**Soluble liver proteome in severe alcohol-related hepatitis compared with alcohol-related cirrhosis (rows 1–159 of 318)**

RIPA-soluble proteins were compared between two sets of transplant explants. One set came from patients with severe, steroid-unresponsive alcohol-related hepatitis. The other came from patients transplanted for alcohol-related cirrhosis without hepatitis. The comparison points to what the acute hepatitis adds to chronic alcohol-related fibrosis.

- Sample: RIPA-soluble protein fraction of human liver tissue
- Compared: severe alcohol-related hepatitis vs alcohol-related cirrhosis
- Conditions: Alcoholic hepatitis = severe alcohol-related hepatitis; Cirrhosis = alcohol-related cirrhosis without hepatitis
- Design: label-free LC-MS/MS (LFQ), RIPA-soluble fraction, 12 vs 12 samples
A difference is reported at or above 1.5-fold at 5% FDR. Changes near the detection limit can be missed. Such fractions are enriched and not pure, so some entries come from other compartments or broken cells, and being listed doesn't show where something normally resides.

Of 2574 proteins tested, 150 were higher and 168 lower in “Alcoholic hepatitis” than in “Cirrhosis”.

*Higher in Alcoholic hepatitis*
{"gene": "IFI30", "description": "Gamma-interferon-inducible lysosomal thiol reductase", "fold change": "15x", "same direction in": "12/12", "q": 0.0002}
{"gene": "SQSTM1", "description": "Sequestosome-1", "fold change": "13x", "same direction in": "12/12", "q": 0.0006}
{"gene": "RETN", "description": "Resistin", "fold change": "12x", "same direction in": "10/10", "q": 0.002}
{"gene": "PLD3", "description": "5'-3' exonuclease PLD3", "fold change": "10x", "same direction in": "12/12", "q": "8e-05"}
{"gene": "BPI", "description": "Bactericidal permeability-increasing protein", "fold change": "9.1x", "same direction in": "10/11", "q": 0.01}
{"gene": "MMP9", "description": "Matrix metalloproteinase-9", "fold change": "8.2x", "same direction in": "9/10", "q": 0.003}
{"gene": "GPNMB", "description": "Transmembrane glycoprotein NMB", "fold change": "7.6x", "same direction in": "12/12", "q": 0.003}
{"gene": "TNC", "description": "Tenascin", "fold change": "6.3x", "same direction in": "12/12", "q": 0.004}
{"gene": "THBS2", "description": "Thrombospondin-2", "fold change": "6x", "same direction in": "11/12", "q": 0.002}
{"gene": "THBS1", "description": "Thrombospondin-1", "fold change": "5.8x", "same direction in": "12/12", "q": 0.006}
{"gene": "RNASE6", "description": "Ribonuclease K6", "fold change": "5.8x", "same direction in": "11/11", "q": 0.01}
{"gene": "ITGB2", "description": "Integrin beta-2", "fold change": "5.8x", "same direction in": "12/12", "q": 0.0003}
{"gene": "ELANE", "description": "Neutrophil elastase", "fold change": "5.1x", "same direction in": "10/12", "q": 0.01}
{"gene": "CAPG", "description": "Macrophage-capping protein", "fold change": "5x", "same direction in": "12/12", "q": 0.0001}
{"gene": "LCN2", "description": "Neutrophil gelatinase-associated lipocalin", "fold change": "4.8x", "same direction in": "10/10", "q": 0.0005}
{"gene": "DEFA3", "description": "Neutrophil defensin 3", "fold change": "4.7x", "same direction in": "10/12", "q": 0.006}
{"gene": "DEFA1", "description": "Neutrophil defensin 1", "fold change": "4.7x", "same direction in": "10/12", "q": 0.006}
{"gene": "S100A8", "description": "Protein S100-A8", "fold change": "4.5x", "same direction in": "10/12", "q": 0.01}
{"gene": "GRN", "description": "Progranulin", "fold change": "4.5x", "same direction in": "12/12", "q": 0.0002}
{"gene": "P2RX4", "description": "P2X purinoceptor 4", "fold change": "4.3x", "same direction in": "11/12", "q": 0.009}
{"gene": "LIPA", "description": "Lysosomal acid lipase/cholesteryl ester hydrolase", "fold change": "4.3x", "same direction in": "11/11", "q": 0.01}
{"gene": "EPX", "description": "Eosinophil peroxidase", "fold change": "4.1x", "same direction in": "10/10", "q": 0.0006}
{"gene": "PXDN", "description": "Peroxidasin homolog", "fold change": "3.9x", "same direction in": "10/11", "q": 0.03}
{"gene": "LTF", "description": "Lactotransferrin", "fold change": "3.9x", "same direction in": "9/12", "q": 0.02}
{"gene": "S100A9", "description": "Protein S100-A9", "fold change": "3.8x", "same direction in": "10/12", "q": 0.02}
{"gene": "NCEH1", "description": "Neutral cholesterol ester hydrolase 1", "fold change": "3.8x", "same direction in": "11/12", "q": 0.001}
{"gene": "PLBD1", "description": "Phospholipase B-like 1", "fold change": "3.7x", "same direction in": "10/10", "q": 0.004}
{"gene": "ASAH1", "description": "Acid ceramidase", "fold change": "3.7x", "same direction in": "12/12", "q": 0.001}
{"gene": "CTSD", "description": "Cathepsin D", "fold change": "3.6x", "same direction in": "12/12", "q": 0.0003}
{"gene": "NPC2", "description": "NPC intracellular cholesterol transporter 2", "fold change": "3.4x", "same direction in": "12/12", "q": "8e-05"}
{"gene": "CTSA", "description": "Lysosomal protective protein", "fold change": "3.4x", "same direction in": "12/12", "q": 0.0004}
{"gene": "FAP", "description": "Prolyl endopeptidase FAP", "fold change": "3.4x", "same direction in": "10/10", "q": 0.04}
{"gene": "COL4A1", "description": "Collagen alpha-1(IV) chain", "fold change": "3.3x", "same direction in": "12/12", "q": 0.01}
{"gene": "CFD", "description": "Complement factor D", "fold change": "3.2x", "same direction in": "11/11", "q": 0.03}
{"gene": "PRCP", "description": "Lysosomal Pro-X carboxypeptidase", "fold change": "3.1x", "same direction in": "12/12", "q": 0.003}
{"gene": "LAMA2", "description": "Laminin subunit alpha-2", "fold change": "3.1x", "same direction in": "12/12", "q": 0.003}
{"gene": "CTSS", "description": "Cathepsin S", "fold change": "3.1x", "same direction in": "12/12", "q": 0.002}
{"gene": "PSAP", "description": "Prosaposin", "fold change": "3x", "same direction in": "12/12", "q": 0.001}
{"gene": "CTSC", "description": "Dipeptidyl peptidase 1", "fold change": "3x", "same direction in": "12/12", "q": 0.006}
{"gene": "COL4A2", "description": "Collagen alpha-2(IV) chain", "fold change": "3x", "same direction in": "12/12", "q": 0.01}
{"gene": "CRP", "description": "C-reactive protein", "fold change": "2.9x", "same direction in": "10/10", "q": 0.009}
{"gene": "CTSH", "description": "Pro-cathepsin H", "fold change": "2.9x", "same direction in": "12/12", "q": 0.0003}
{"gene": "LAMB1", "description": "Laminin subunit beta-1", "fold change": "2.8x", "same direction in": "11/12", "q": 0.04}
{"gene": "GNS", "description": "N-acetylglucosamine-6-sulfatase", "fold change": "2.8x", "same direction in": "11/11", "q": 0.006}
{"gene": "PTTG1IP", "description": "Pituitary tumor-transforming gene 1 protein-interacting protein", "fold change": "2.7x", "same direction in": "11/12", "q": 0.04}
{"gene": "HEXB", "description": "Beta-hexosaminidase subunit beta", "fold change": "2.6x", "same direction in": "12/12", "q": 0.009}
{"gene": "LYZ", "description": "Lysozyme C", "fold change": "2.6x", "same direction in": "11/12", "q": 0.01}
{"gene": "PPT1", "description": "Palmitoyl-protein thioesterase 1", "fold change": "2.6x", "same direction in": "11/12", "q": 0.002}
{"gene": "FABP5", "description": "Fatty acid-binding protein 5", "fold change": "2.6x", "same direction in": "12/12", "q": 0.02}
{"gene": "TPP1", "description": "Tripeptidyl-peptidase 1", "fold change": "2.5x", "same direction in": "12/12", "q": 0.0008}
{"gene": "LTBP1", "description": "Latent-transforming growth factor beta-binding protein 1", "fold change": "2.5x", "same direction in": "11/12", "q": 0.009}
{"gene": "FABP3", "description": "Fatty acid-binding protein, heart", "fold change": "2.5x", "same direction in": "12/12", "q": 0.02}
{"gene": "ATP6V1G1", "description": "V-type proton ATPase subunit G 1", "fold change": "2.5x", "same direction in": "12/12", "q": 0.02}
{"gene": "EFEMP1", "description": "EGF-containing fibulin-like extracellular matrix protein 1", "fold change": "2.5x", "same direction in": "12/12", "q": 0.04}
{"gene": "S100A11", "description": "Protein S100-A11", "fold change": "2.5x", "same direction in": "12/12", "q": 0.01}
{"gene": "IFITM1/IFITM2/IFITM3", "description": "Interferon-induced transmembrane protein 1", "fold change": "2.4x", "same direction in": "10/12", "q": 0.02}
{"gene": "COL14A1", "description": "Collagen alpha-1(XIV) chain", "fold change": "2.4x", "same direction in": "12/12", "q": 0.009}
{"gene": "AKR1B10", "description": "Aldo-keto reductase family 1 member B10", "fold change": "2.3x", "same direction in": "12/12", "q": 0.01}
{"gene": "MYH14", "description": "Myosin-14", "fold change": "2.3x", "same direction in": "11/12", "q": 0.02}
{"gene": "KRT7", "description": "Keratin, type II cytoskeletal 7", "fold change": "2.3x", "same direction in": "10/12", "q": 0.03}
{"gene": "FN1", "description": "Fibronectin", "fold change": "2.3x", "same direction in": "11/12", "q": 0.0005}
{"gene": "NID2", "description": "Nidogen-2", "fold change": "2.3x", "same direction in": "11/12", "q": 0.02}
{"gene": "PTPRC", "description": "Receptor-type tyrosine-protein phosphatase C", "fold change": "2.3x", "same direction in": "12/12", "q": 0.04}
{"gene": "SOD2", "description": "Superoxide dismutase [Mn], mitochondrial", "fold change": "2.3x", "same direction in": "11/12", "q": 0.001}
{"gene": "GALNT2", "description": "Polypeptide N-acetylgalactosaminyltransferase 2", "fold change": "2.2x", "same direction in": "11/12", "q": 0.006}
{"gene": "AKR1B1", "description": "Aldo-keto reductase family 1 member B1", "fold change": "2.2x", "same direction in": "12/12", "q": 0.003}
{"gene": "CTSZ", "description": "Cathepsin Z", "fold change": "2.2x", "same direction in": "11/12", "q": 0.004}
{"gene": "CREG1", "description": "Protein CREG1", "fold change": "2.2x", "same direction in": "10/10", "q": 0.03}
{"gene": "LAMC3", "description": "Laminin subunit gamma-3", "fold change": "2.2x", "same direction in": "11/12", "q": 0.04}
{"gene": "MYH10", "description": "Myosin-10", "fold change": "2.2x", "same direction in": "11/12", "q": 0.02}
{"gene": "CD163", "description": "Scavenger receptor cysteine-rich type 1 protein M130", "fold change": "2.2x", "same direction in": "11/12", "q": 0.003}
{"gene": "HLA-DRA", "description": "HLA class II histocompatibility antigen, DR alpha chain", "fold change": "2.2x", "same direction in": "10/12", "q": 0.03}
{"gene": "GLB1", "description": "Beta-galactosidase", "fold change": "2.1x", "same direction in": "11/12", "q": 0.01}
{"gene": "ITGB5", "description": "Integrin beta-5", "fold change": "2.1x", "same direction in": "12/12", "q": 0.02}
{"gene": "RNASET2", "description": "Ribonuclease T2", "fold change": "2.1x", "same direction in": "12/12", "q": 0.01}
{"gene": "SERPINF1", "description": "Pigment epithelium-derived factor", "fold change": "2.1x", "same direction in": "11/12", "q": 0.004}
{"gene": "CTSL", "description": "Procathepsin L", "fold change": "2.1x", "same direction in": "12/12", "q": 0.003}
{"gene": "M6PR", "description": "Cation-dependent mannose-6-phosphate receptor", "fold change": "2.1x", "same direction in": "11/12", "q": 0.002}

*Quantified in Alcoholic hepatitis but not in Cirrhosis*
{"gene name": "SLC30A7", "protein name": "Zinc transporter 7", "replicates detected": "10/12"}
{"gene name": "PLA2G15", "protein name": "Lysosomal phospholipase A and acyltransferase", "replicates detected": "10/12"}

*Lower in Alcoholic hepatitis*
{"gene": "GNMT", "name": "Glycine N-methyltransferase", "fold change": "15x", "same direction in": "10/10", "q": "8e-07"}
{"gene": "GSTA2", "name": "Glutathione S-transferase A2", "fold change": "10x", "same direction in": "11/12", "q": 0.0005}
{"gene": "GSTA1", "name": "Glutathione S-transferase A1", "fold change": "9.8x", "same direction in": "12/12", "q": 0.0005}
{"gene": "UPB1", "name": "Beta-ureidopropionase", "fold change": "9.2x", "same direction in": "12/12", "q": 0.003}
{"gene": "CYP2C8", "name": "Cytochrome P450 2C8", "fold change": "7.2x", "same direction in": "12/12", "q": 0.001}
{"gene": "FMO5", "name": "Flavin-containing monooxygenase 5", "fold change": "6.8x", "same direction in": "11/12", "q": 0.009}
{"gene": "RDH16", "name": "Retinol dehydrogenase 16", "fold change": "6.4x", "same direction in": "10/10", "q": 0.002}
{"gene": "CYP2C9", "name": "Cytochrome P450 2C9", "fold change": "6.4x", "same direction in": "12/12", "q": 0.02}
{"gene": "CYP3A4", "name": "Cytochrome P450 3A4", "fold change": "6x", "same direction in": "9/10", "q": 0.009}
{"gene": "APOA1", "name": "Apolipoprotein A-I", "fold change": "6x", "same direction in": "11/12", "q": 0.008}
{"gene": "TKFC", "name": "Triokinase/FMN cyclase", "fold change": "5.8x", "same direction in": "11/12", "q": 0.004}
{"gene": "CYP4A11", "name": "Cytochrome P450 4A11", "fold change": "5.6x", "same direction in": "11/11", "q": 0.02}
{"gene": "SLC2A2", "name": "Solute carrier family 2, facilitated glucose transporter member 2", "fold change": "5.2x", "same direction in": "10/11", "q": 0.02}
{"gene": "AKR1D1", "name": "Aldo-keto reductase family 1 member D1", "fold change": "4.8x", "same direction in": "11/12", "q": 0.003}
{"gene": "CYP3A7", "name": "Cytochrome P450 3A7", "fold change": "4.7x", "same direction in": "7/8", "q": 0.03}
{"gene": "HNRNPAB", "name": "Heterogeneous nuclear ribonucleoprotein A/B", "fold change": "4.7x", "same direction in": "6/6", "q": 0.04}
{"gene": "CYP2C18", "name": "Cytochrome P450 2C18", "fold change": "4.4x", "same direction in": "11/11", "q": 0.02}
{"gene": "HMGCS1", "name": "Hydroxymethylglutaryl-CoA synthase, cytoplasmic", "fold change": "4.3x", "same direction in": "11/12", "q": 0.002}
{"gene": "ALDH8A1", "name": "2-aminomuconic semialdehyde dehydrogenase", "fold change": "4.2x", "same direction in": "11/12", "q": 0.01}
{"gene": "CYP2A6/CYP2A7/CYP2A13", "name": "Cytochrome P450 2A6", "fold change": "4x", "same direction in": "12/12", "q": 0.005}
{"gene": "CYP2C19", "name": "Cytochrome P450 2C19", "fold change": "3.9x", "same direction in": "11/11", "q": 0.03}
{"gene": "GLYAT", "name": "Glycine N-acyltransferase", "fold change": "3.9x", "same direction in": "12/12", "q": 0.002}
{"gene": "ADH1A", "name": "Alcohol dehydrogenase 1A", "fold change": "3.7x", "same direction in": "12/12", "q": 0.004}
{"gene": "SULT1A1/SULT1A2", "name": "Sulfotransferase 1A1", "fold change": "3.7x", "same direction in": "11/12", "q": 0.007}
{"gene": "UROC1", "name": "Urocanate hydratase", "fold change": "3.7x", "same direction in": "10/11", "q": 0.009}
{"gene": "KHK", "name": "Ketohexokinase", "fold change": "3.7x", "same direction in": "9/10", "q": 0.04}
{"gene": "ASPDH", "name": "Aspartate dehydrogenase domain-containing protein", "fold change": "3.5x", "same direction in": "12/12", "q": 0.001}
{"gene": "ADH4", "name": "All-trans-retinol dehydrogenase [NAD(+)] ADH4", "fold change": "3.5x", "same direction in": "12/12", "q": 0.02}
{"gene": "APOC3", "name": "Apolipoprotein C-III", "fold change": "3.4x", "same direction in": "9/10", "q": 0.002}
{"gene": "HMGCS2", "name": "Hydroxymethylglutaryl-CoA synthase, mitochondrial", "fold change": "3.4x", "same direction in": "12/12", "q": 0.004}
{"gene": "FTCD", "name": "Formimidoyltransferase-cyclodeaminase", "fold change": "3.3x", "same direction in": "11/12", "q": 0.008}
{"gene": "ADH1C", "name": "Alcohol dehydrogenase 1C", "fold change": "3.3x", "same direction in": "12/12", "q": 0.005}
{"gene": "SLC27A5", "name": "Long-chain fatty acid transport protein 5", "fold change": "3.3x", "same direction in": "12/12", "q": 0.009}
{"gene": "ADH1B", "name": "All-trans-retinol dehydrogenase [NAD(+)] ADH1B", "fold change": "3.3x", "same direction in": "12/12", "q": 0.007}
{"gene": "BHMT", "name": "Betaine--homocysteine S-methyltransferase 1", "fold change": "3.2x", "same direction in": "12/12", "q": 0.003}
{"gene": "HPGD", "name": "15-hydroxyprostaglandin dehydrogenase [NAD(+)]", "fold change": "3.2x", "same direction in": "8/8", "q": 0.006}
{"gene": "RGN", "name": "Regucalcin", "fold change": "3.2x", "same direction in": "11/12", "q": 0.01}
{"gene": "HBG2", "name": "Hemoglobin subunit gamma-2", "fold change": "3.1x", "same direction in": "10/12", "q": 0.03}
{"gene": "FABP1", "name": "Fatty acid-binding protein, liver", "fold change": "3.1x", "same direction in": "12/12", "q": 0.006}
{"gene": "ADH6", "name": "Alcohol dehydrogenase 6", "fold change": "3.1x", "same direction in": "12/12", "q": 0.05}
{"gene": "SLC25A10", "name": "Mitochondrial dicarboxylate carrier", "fold change": "3.1x", "same direction in": "7/8", "q": 0.009}
{"gene": "GATD3", "name": "Glutamine amidotransferase-like class 1 domain-containing protein 3, mitochondrial", "fold change": "3x", "same direction in": "10/12", "q": 0.004}
{"gene": "FABP4", "name": "Fatty acid-binding protein, adipocyte", "fold change": "3x", "same direction in": "10/12", "q": 0.04}
{"gene": "HAAO", "name": "3-hydroxyanthranilate 3,4-dioxygenase", "fold change": "3x", "same direction in": "12/12", "q": 0.0006}
{"gene": "UGT2B10/UGT2B28", "name": "UDP-glucuronosyltransferase 2B10", "fold change": "2.9x", "same direction in": "11/12", "q": 0.04}
{"gene": "AGXT2", "name": "Alanine--glyoxylate aminotransferase 2, mitochondrial", "fold change": "2.9x", "same direction in": "10/12", "q": 0.03}
{"gene": "XDH", "name": "Xanthine dehydrogenase/oxidase", "fold change": "2.9x", "same direction in": "12/12", "q": 0.003}
{"gene": "GGCX", "name": "Vitamin K-dependent gamma-carboxylase", "fold change": "2.8x", "same direction in": "11/12", "q": 0.004}
{"gene": "DPYS", "name": "Dihydropyrimidinase", "fold change": "2.8x", "same direction in": "12/12", "q": 0.01}
{"gene": "GALK1", "name": "Galactokinase", "fold change": "2.8x", "same direction in": "11/12", "q": 0.04}
{"gene": "SULT2A1", "name": "Sulfotransferase 2A1", "fold change": "2.8x", "same direction in": "11/12", "q": 0.02}
{"gene": "CMBL", "name": "Carboxymethylenebutenolidase homolog", "fold change": "2.8x", "same direction in": "11/12", "q": 0.02}
{"gene": "TBCA", "name": "Tubulin-specific chaperone A", "fold change": "2.7x", "same direction in": "8/9", "q": 0.01}
{"gene": "AK4", "name": "Adenylate kinase 4, mitochondrial", "fold change": "2.7x", "same direction in": "7/8", "q": 0.009}
{"gene": "SORD", "name": "Sorbitol dehydrogenase", "fold change": "2.7x", "same direction in": "12/12", "q": 0.007}
{"gene": "ACOX2", "name": "Peroxisomal acyl-coenzyme A oxidase 2", "fold change": "2.7x", "same direction in": "12/12", "q": 0.02}
{"gene": "GSTT1", "name": "Glutathione S-transferase theta-1", "fold change": "2.7x", "same direction in": "6/7", "q": 0.02}
{"gene": "SLC38A3", "name": "Sodium-coupled neutral amino acid transporter 3", "fold change": "2.6x", "same direction in": "9/11", "q": 0.02}
{"gene": "PHGDH", "name": "D-3-phosphoglycerate dehydrogenase", "fold change": "2.6x", "same direction in": "11/12", "q": 0.008}
{"gene": "ACAT2", "name": "Acetyl-CoA acetyltransferase, cytosolic", "fold change": "2.6x", "same direction in": "11/11", "q": 0.02}
{"gene": "UGT2B7", "name": "UDP-glucuronosyltransferase 2B7", "fold change": "2.6x", "same direction in": "11/12", "q": 0.03}
{"gene": "ASS1", "name": "Argininosuccinate synthase", "fold change": "2.6x", "same direction in": "12/12", "q": 0.006}
{"gene": "AHSG", "name": "Alpha-2-HS-glycoprotein", "fold change": "2.6x", "same direction in": "10/12", "q": 0.04}
{"gene": "GSTZ1", "name": "Maleylacetoacetate isomerase", "fold change": "2.6x", "same direction in": "11/11", "q": 0.01}
{"gene": "BHMT2", "name": "S-methylmethionine--homocysteine S-methyltransferase BHMT2", "fold change": "2.6x", "same direction in": "12/12", "q": 0.002}
{"gene": "PKLR", "name": "Pyruvate kinase PKLR", "fold change": "2.5x", "same direction in": "11/12", "q": 0.002}
{"gene": "TTC36", "name": "Tetratricopeptide repeat protein 36", "fold change": "2.5x", "same direction in": "10/11", "q": 0.008}
{"gene": "ACSL5", "name": "Long-chain-fatty-acid--CoA ligase 5", "fold change": "2.5x", "same direction in": "11/12", "q": 0.02}
{"gene": "RDH11", "name": "Retinol dehydrogenase 11", "fold change": "2.5x", "same direction in": "11/12", "q": 0.02}
{"gene": "PSAT1", "name": "Phosphoserine aminotransferase", "fold change": "2.4x", "same direction in": "11/12", "q": 0.02}
{"gene": "SLC25A20", "name": "Mitochondrial carnitine/acylcarnitine carrier protein", "fold change": "2.4x", "same direction in": "10/12", "q": 0.01}
{"gene": "PON1", "name": "Serum paraoxonase/arylesterase 1", "fold change": "2.4x", "same direction in": "9/12", "q": 0.05}
{"gene": "TF", "name": "Serotransferrin", "fold change": "2.3x", "same direction in": "11/12", "q": 0.003}
{"gene": "AKR1C4", "name": "Aldo-keto reductase family 1 member C4", "fold change": "2.3x", "same direction in": "12/12", "q": 0.008}
{"gene": "SLC27A2", "name": "Long-chain fatty acid transport protein 2", "fold change": "2.3x", "same direction in": "11/12", "q": 0.01}
{"gene": "SARDH", "name": "Sarcosine dehydrogenase, mitochondrial", "fold change": "2.3x", "same direction in": "11/12", "q": 0.05}
{"gene": "GCLC", "name": "Glutamate--cysteine ligase catalytic subunit", "fold change": "2.3x", "same direction in": "9/11", "q": 0.03}
{"gene": "FAM162A", "name": "Protein FAM162A", "fold change": "2.3x", "same direction in": "8/8", "q": 0.008}
{"gene": "GNPNAT1", "name": "Glucosamine 6-phosphate N-acetyltransferase", "fold change": "2.3x", "same direction in": "10/11", "q": 0.01}

Neutrophil granule proteins (ELANE, BPI, DEFA1/3, LTF, LCN2, S100A8/9) and macrophage and lysosomal proteins (GPNMB, CTSD, LIPA, GRN) rise, reflecting the inflammatory infiltrate that defines alcohol-related hepatitis. MMP9 and tenascin also rise. Cytochrome P450s and other hepatocyte enzymes fall further than in cirrhosis alone.